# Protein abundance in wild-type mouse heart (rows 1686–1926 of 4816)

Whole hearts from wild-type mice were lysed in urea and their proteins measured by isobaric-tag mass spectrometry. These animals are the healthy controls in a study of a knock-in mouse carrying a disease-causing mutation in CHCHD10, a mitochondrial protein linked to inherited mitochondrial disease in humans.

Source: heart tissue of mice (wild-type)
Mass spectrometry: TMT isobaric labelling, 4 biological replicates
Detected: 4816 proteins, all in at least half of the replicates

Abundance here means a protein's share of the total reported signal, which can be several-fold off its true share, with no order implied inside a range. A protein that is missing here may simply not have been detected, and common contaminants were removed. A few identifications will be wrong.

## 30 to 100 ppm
Acp1 (Low molecular weight phosphotyrosine protein phosphatase); Acyp1 (Acylphosphatase-1); Adh1 (Alcohol dehydrogenase 1); Adprh (ADP-ribosylhydrolase ARH1); Adrm1 (Proteasomal ubiquitin receptor ADRM1); Akt1 (RAC-alpha serine/threonine-protein kinase); Ank3 (Ankyrin-3); Ap2s1 (AP-2 complex subunit sigma); Apip (Methylthioribulose-1-phosphate dehydratase); Appl1 (DCC-interacting protein 13-alpha); Arfgap2 (ADP-ribosylation factor GTPase-activating protein 2); Arl6ip5 (PRA1 family protein 3); Arpc5 (Actin-related protein 2/3 complex subunit 5); Arpin (Arpin); Atp2b1 (Plasma membrane calcium-transporting ATPase 1); Atxn10 (Ataxin-10); Atxn2 (Ataxin-2); Bag5 (BAG family molecular chaperone regulator 5); Banf1 (Barrier-to-autointegration factor); Bicd2 (Protein bicaudal D homolog 2); Blmh (Bleomycin hydrolase); Bola2 (BolA-like protein 2); Bpnt1 (3'(2'),5'-bisphosphate nucleotidase 1); Camk2a (Calcium/calmodulin-dependent protein kinase type II subunit alpha); Camk2g (Calcium/calmodulin-dependent protein kinase type II subunit gamma).
Ccdc51 (Mitochondrial potassium channel); Cd163 (Scavenger receptor cysteine-rich type 1 protein M130); Cd81 (CD81 antigen); Cdh5 (Cadherin-5); Cfap57 (Cilia- and flagella-associated protein 57); Chchd7 (Coiled-coil-helix-coiled-coil-helix domain-containing protein 7); Clic1 (Chloride intracellular channel protein 1); Coa6 (Cytochrome c oxidase assembly factor 6 homolog); Cobll1 (Cordon-bleu protein-like 1); Col4a2 (Collagen alpha-2(IV) chain); Cope (Coatomer subunit epsilon); Copg1 (Coatomer subunit gamma-1); Cops7a (COP9 signalosome complex subunit 7a); Cox17 (Cytochrome c oxidase copper chaperone); Cpne1 (Copine-1); Cutc (Copper homeostasis protein cutC homolog); Cyb5b (Cytochrome b5 type B); Dars2 (Aspartate--tRNA ligase, mitochondrial); Dazap1 (DAZ-associated protein 1); Dcaf8 (DDB1- and CUL4-associated factor 8); Dcun1d2 (DCN1-like protein 2); Ddx6 (Probable ATP-dependent RNA helicase DDX6); Dek (Protein DEK); Denr (Density-regulated protein); Dhrs11 (Dehydrogenase/reductase SDR family member 11).
Dnajb2 (DnaJ homolog subfamily B member 2); Dnajc19 (Mitochondrial import inner membrane translocase subunit TIM14); Dnajc28 (DnaJ homolog subfamily C member 28); Dnajc5 (DnaJ homolog subfamily C member 5); Dpp3 (Dipeptidyl peptidase 3); Dpt (Dermatopontin); Dpysl5 (Dihydropyrimidinase-related protein 5); Drg1 (Developmentally-regulated GTP-binding protein 1); Dst (Dystonin); Dtna (Dystrobrevin alpha); Dtymk (Thymidylate kinase); Dynlrb1 (Dynein light chain roadblock-type 1); Echdc1 (Ethylmalonyl-CoA decarboxylase); Edf1 (Endothelial differentiation-related factor 1); Egfr (Epidermal growth factor receptor); Eif2b3 (Translation initiation factor eIF2B subunit gamma); Emc1 (ER membrane protein complex subunit 1); Epn1 (Epsin-1); Erc1 (ELKS/Rab6-interacting/CAST family member 1); Ero1a (ERO1-like protein alpha); F12 (Coagulation factor XII); Fadd (FAS-associated death domain protein); Fah (Fumarylacetoacetase); Fasn (Fatty acid synthase); Fblim1 (Filamin-binding LIM protein 1).
Fbln1 (Fibulin-1); Fdx1 (Adrenodoxin, mitochondrial); Fdxr (NADPH:adrenodoxin oxidoreductase, mitochondrial); Fgf1 (Fibroblast growth factor 1); Gbp6 (Guanylate-binding protein 6); Gcn1 (Stalled ribosome sensor GCN1); Gnaq (Guanine nucleotide-binding protein G(q) subunit alpha); Gng11 (Guanine nucleotide-binding protein G(I)/G(S)/G(O) subunit gamma-11); Gng5 (Guanine nucleotide-binding protein G(I)/G(S)/G(O) subunit gamma-5); Gnpat (Dihydroxyacetone phosphate acyltransferase); Gpm6a (Neuronal membrane glycoprotein M6-a); H2az2/H2az1 (Histone H2A.V); Hdgfl3 (Hepatoma-derived growth factor-related protein 3); Hebp1 (Heme-binding protein 1); Hexb (Beta-hexosaminidase subunit beta); Hmgb2 (High mobility group protein B2); Hmgb3 (High mobility group protein B3); Hnrnpul1 (Heterogeneous nuclear ribonucleoprotein U-like protein 1); Hook3 (Protein Hook homolog 3); Hprt1 (Hypoxanthine-guanine phosphoribosyltransferase); Inpp5a (Inositol polyphosphate-5-phosphatase A); Itsn1 (Intersectin-1); Ivns1abp (Influenza virus NS1A-binding protein homolog); Klkb1 (Plasma kallikrein); Kyat1 (Kynurenine--oxoglutarate transaminase 1).
Lancl2 (LanC-like protein 2); Ldhd (Probable D-lactate dehydrogenase, mitochondrial); Lman1 (Protein ERGIC-53); Ltbp4 (Latent-transforming growth factor beta-binding protein 4); Madd (MAP kinase-activating death domain protein); Magohb/Magoh (Protein mago nashi homolog 2); Maip1 (m-AAA protease-interacting protein 1, mitochondrial); Mavs (Mitochondrial antiviral-signaling protein); Mcam (Cell surface glycoprotein MUC18); Mcts1 (Malignant T-cell-amplified sequence 1); Me1 (NADP-dependent malic enzyme); Memo1 (Protein MEMO1); Mlf1 (Myeloid leukemia factor 1); Mrpl13 (Large ribosomal subunit protein uL13m); Mrpl21 (Large ribosomal subunit protein bL21m); Mrpl22 (Large ribosomal subunit protein uL22m); Mrpl41 (Large ribosomal subunit protein mL41); Mrpl46 (Large ribosomal subunit protein mL46); Mrpl50 (Large ribosomal subunit protein mL50); Mrps28 (Small ribosomal subunit protein bS1m); Mrps30 (Large ribosomal subunit protein mL65); Mrps7 (Small ribosomal subunit protein uS7m); Msi2 (RNA-binding protein Musashi homolog 2); Mterf2 (Transcription termination factor 2, mitochondrial); Mtfr1l (Mitochondrial fission regulator 1-like).
Mthfd2 (Bifunctional methylenetetrahydrofolate dehydrogenase/cyclohydrolase, mitochondrial); Mtif2 (Translation initiation factor IF-2, mitochondrial); Mtres1 (Mitochondrial transcription rescue factor 1); Mycbp (c-Myc-binding protein); Myo15a (Unconventional myosin-XV); Mypn (Myopalladin); Ndufaf5 (Arginine-hydroxylase NDUFAF5, mitochondrial); Nedd8 (Ubiquitin-like protein NEDD8); Nhlrc2 (NHL repeat-containing protein 2); Nif3l1 (NIF3-like protein 1); Nudt19 (Acyl-coenzyme A diphosphatase NUDT19); Nudt7 (Peroxisomal coenzyme A diphosphatase NUDT7); Numa1 (Nuclear mitotic apparatus protein 1); Nup93 (Nuclear pore complex protein Nup93); Ogt (UDP-N-acetylglucosamine--peptide N-acetylglucosaminyltransferase 110 kDa subunit); Otub1 (Ubiquitin thioesterase OTUB1); Oxr1 (Oxidation resistance protein 1); Parp1 (Poly [ADP-ribose] polymerase 1); Pcp4 (Calmodulin regulator protein PCP4); Pdcd6 (Programmed cell death protein 6); Pfdn5 (Prefoldin subunit 5); Pfdn6 (Prefoldin subunit 6); Pgls (6-phosphogluconolactonase); Pgrmc1 (Membrane-associated progesterone receptor component 1); Plbd1 (Phospholipase B-like 1).
Plin5 (Perilipin-5); Pln (Phospholamban); Ppm1b (Protein phosphatase 1B); Ppp2r5e (Serine/threonine-protein phosphatase 2A 56 kDa regulatory subunit epsilon isoform); Prepl (Prolyl endopeptidase-like); Prmt1 (Protein arginine N-methyltransferase 1); Prmt5 (Protein arginine N-methyltransferase 5); Prodh (Proline dehydrogenase 1, mitochondrial); Prph (Peripherin); Prxl2a (Peroxiredoxin-like 2A); Psme4 (Proteasome activator complex subunit 4); Pspc1 (Paraspeckle component 1); Puf60 (Poly(U)-binding-splicing factor PUF60); Qki (KH domain-containing RNA-binding protein QKI); Rab5b (Ras-related protein Rab-5B); Rab8a (Ras-related protein Rab-8A); Rae1 (mRNA export factor); Rap1gds1 (Rap1 GTPase-GDP dissociation stimulator 1); Rcn2 (Reticulocalbin-2); Rcsd1 (CapZ-interacting protein); Rdh13 (Retinol dehydrogenase 13); Rexo2 (Oligoribonuclease, mitochondrial); Rhog (Rho-related GTP-binding protein RhoG); Rilp (Rab-interacting lysosomal protein); Rmnd1 (Required for meiotic nuclear division protein 1 homolog).
Rock2 (Rho-associated protein kinase 2); Rplp1 (Large ribosomal subunit protein P1); Rps15 (Small ribosomal subunit protein uS19); Rras2 (Ras-related protein R-Ras2); Rwdd1 (RWD domain-containing protein 1); Scarb2 (Lysosome membrane protein 2); Scfd2 (Sec1 family domain-containing protein 2); Sec13 (Protein SEC13 homolog); Sec24c (SEC24 homolog C, COPII coat complex component); Septin3 (Neuronal-specific septin-3); Septin8 (Septin-8); Septin9 (Septin-9); Serhl (Serine hydrolase-like protein); Serpina1b (Alpha-1-antitrypsin 1-2); Serping1 (Plasma protease C1 inhibitor); Setd3 (Actin-histidine N-methyltransferase); Sf3a3 (Splicing factor 3A subunit 3); Slc2a4 (Solute carrier family 2, facilitated glucose transporter member 4); Slmap; Snap25 (Synaptosomal-associated protein 25); Snrnp70 (U1 small nuclear ribonucleoprotein 70 kDa); Snrpb/Snrpn (Small nuclear ribonucleoprotein-associated protein B); Snrpf (Small nuclear ribonucleoprotein F); Snu13 (NHP2-like protein 1); Srp54c (Signal recognition particle 54 kDa protein).
Ssbp1 (Single-stranded DNA-binding protein, mitochondrial); Stam (Signal transducing adapter molecule 1); Stat1 (Signal transducer and activator of transcription 1); Stat3 (Signal transducer and activator of transcription 3); Strn (Striatin); Strn3 (Striatin-3); Syap1 (Synapse-associated protein 1); Tacc2 (Transforming, acidic coiled-coil containing protein 2); Tango2 (Transport and Golgi organization 2 homolog); Tcap (Telethonin); Tcea1 (Transcription elongation factor A protein 1); Tefm (Transcription elongation factor, mitochondrial); Tgfbi (Transforming growth factor-beta-induced protein ig-h3); Thnsl1 (Threonine synthase-like 1); Thy1 (Thy-1 membrane glycoprotein); Timm10b (Mitochondrial import inner membrane translocase subunit Tim10 B); Timm23 (Mitochondrial import inner membrane translocase subunit Tim23); Tjp2 (Tight junction protein 2); Tm9sf2 (Transmembrane 9 superfamily member 2); Tmem11 (Transmembrane protein 11, mitochondrial); Tmod4 (Tropomodulin-4); Tnpo1 (Transportin-1); Tpd52 (Tumor protein D52); Trim28 (Transcription intermediary factor 1-beta); Trim54 (Tripartite motif-containing protein 54).
Trmu (Mitochondrial tRNA-specific 2-thiouridylase 1); Txndc12 (Thioredoxin domain-containing protein 12); Ube2d3 (Ubiquitin-conjugating enzyme E2 D3); Ubl4a (Ubiquitin-like protein 4A); Ubqln1 (Ubiquilin-1); Ubr4 (E3 ubiquitin-protein ligase UBR4); Ubxn1 (UBX domain-containing protein 1); Uchl5 (Ubiquitin carboxyl-terminal hydrolase isozyme L5); Uqcc2 (Ubiquinol-cytochrome c reductase complex assembly factor 2); Vars2 (Valine--tRNA ligase, mitochondrial); Vcan (Versican core protein); Vps26b (Vacuolar protein sorting-associated protein 26B); Vps28 (Vacuolar protein sorting-associated protein 28 homolog); Vps36 (Vacuolar protein-sorting-associated protein 36); Vwa1 (von Willebrand factor A domain-containing protein 1); Xpnpep1 (Xaa-Pro aminopeptidase 1).